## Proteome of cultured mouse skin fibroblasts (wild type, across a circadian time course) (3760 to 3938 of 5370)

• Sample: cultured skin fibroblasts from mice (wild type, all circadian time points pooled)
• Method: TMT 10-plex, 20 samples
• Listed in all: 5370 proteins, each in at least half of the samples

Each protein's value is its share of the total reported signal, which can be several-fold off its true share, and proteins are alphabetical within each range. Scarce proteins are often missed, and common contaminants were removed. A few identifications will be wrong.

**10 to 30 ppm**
• Aamp
• Abcd3
• Abcg2
• Acox3
• Adamts5
• Aifm2
• Akap8l
• Amacr
• Ankhd1
• Ankmy2
• Aoc3
• Arhgap21
• Arhgef17
• Ark2n
• Atg5
• Atp7a
• Bcas3
• Bnip1
• Bod1
• Brix1
• Cbr4
• Cd302
• Cda
• Cdc42ep2
• Cdr2l
• Cds2
• Cep131
• Chm
• Clmp
• Cmtm6
• Commd7
• Cpt1c
• Creg1
• Csnk1d/Csnk1e
• Cygb
• Cyp2d22
• Daxx
• Ddhd2
• Ddrgk1
• Dip2b
• Dmd
• Dpep1
• Dtna
• Dynlt3
• Ebp
• Eef2k
• Emc7
• Enpp1
• Epb41
• Epha2
• Epn2
• Eri3
• Ethe1
• Exoc7
• Exosc2
• Fbxo30
• Fdx1
• Fer1l4
• Filip1l
• Fosl2
• Fzd1
• Fzd7
• Gnl2
• Gnpat
• Golph3l
• Gstt1
• Hdac6
• Hddc2
• Hps6
• Hsdl1
• Ift22
• Imp3
• Impa2
• Ints6/Ints6l
• Irf9
• Irgq
• Itsn2
• Jmjd6
• Kifbp
• Lancl2
• Lix1l
• Lsg1
• Ltv1
• Macrod1
• Mcub
• Mettl16
• Mical2
• Micu1
• Mier1
• Mob3a
• Mpdu1
• Mrpl14
• Mrpl15
• Mrpl19
• Mrpl46
• Mrpl47
• Mrps9
• Naa16
• Ncdn
• Ncor1
• Ndc1
• Ndufb2
• Ndufb6
• Ndufb8
• Npm3
• Nrf1
• Ntan1
• Numbl
• Odr4
• Opcml
• Otud6b
• Pam16
• Papss2
• Parp10
• Pde10a
• Pdk1
• Pih1d1
• Pip4p1
• Plac9
• Pnisr
• Ppp1r11
• Ppp2r1b
• Ppp6r2
• Ptrhd1
• Q9D7E4, UPF0449 protein C19orf25 homolog
• Rab30
• Rabac1
• Rbms3
• Rchy1
• Renbp
• Rfk
• Rhob
• Rnf31
• Rpia
• Rps27l
• Rrp1b
• Rtp4
• Sdhaf4
• Setd1a
• Slc1a4
• Slc25a10
• Slc35b2
• Slc5a3
• Smg1
• Smpd2
• Spag7
• Stbd1
• Sumf2
• Sypl1
• Tbcel
• Thtpa
• Timm10
• Tmem160
• Tmem59
• Tmem87b
• Tnfrsf23
• Tnxb
• Trappc12
• Trappc2l
• Trim21
• Tubgcp3
• Tut4
• Ube2g2
• Ubl5
• Ubr3
• Ubr7
• Uckl1
• Unc119b
• Vegfd
• Vhl
• Vps33b
• Vps4a
• Wdr33
• Wdr5
• Wdr89
• Wrnip1
• Xaf1
• Yif1b
• Zwint